Chlorocebus sabaeus PPFIBP1, PPFIA binding protein 1 [A0A0D9R5H7]

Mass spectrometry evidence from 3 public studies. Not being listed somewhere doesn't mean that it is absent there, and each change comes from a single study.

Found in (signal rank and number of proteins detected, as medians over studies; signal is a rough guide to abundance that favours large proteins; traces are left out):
• Vero E6 cells (Chlorocebus sabaeus with Severe acute respiratory syndrome coronavirus 2): rank 2800 of 5300 (2 studies, 2200 to 3500)
• COS-7 cells: rank 4200 of 7900 (1 study)
• Vero E6 cells: rank 3900 of 6100 (1 study)